Sodium/potassium-transporting ATPase subunit alpha (ATP1A3) in Macaca mulatta [A0A1D5R702]

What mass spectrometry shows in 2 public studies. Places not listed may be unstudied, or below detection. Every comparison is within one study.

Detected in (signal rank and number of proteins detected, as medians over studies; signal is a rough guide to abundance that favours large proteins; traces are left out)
• hypothalamus  no. 55 of 6100 (1 study)
• primary visual cortex  no. 34 of 1200 (1 study)
• dorsolateral prefrontal cortex  no. 39 of 1100 (1 study)
• superior temporal gyrus  no. 100 of 6000 (1 study)
• entorhinal cortex  no. 53 of 1300 (1 study)
• frontal pole  no. 140 of 6000 (1 study)
• pituitary gland  no. 2000 of 7200 (1 study)
• adrenal gland  no. 3100 of 7100 (1 study)